# SCO6449 (Dehydrogenase), Streptomyces coelicolor

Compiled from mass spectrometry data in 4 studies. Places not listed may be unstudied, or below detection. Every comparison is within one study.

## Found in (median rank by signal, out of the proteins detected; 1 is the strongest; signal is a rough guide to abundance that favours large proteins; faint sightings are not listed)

- cultured cells	no. 900 of 2000 (3 studies, 840 to 1200)

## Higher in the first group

- mycelium of Streptomyces coelicolor M145 from batch fermentations | 41 h vs 29 h after inoculation (after vs before phosphate depletion) | quantified only in M145 41 h (n=3)

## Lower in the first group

- Streptomyces coelicolor colonies grown on SFM agar | strain 2H1I vs wild type | 1.5x (n=3)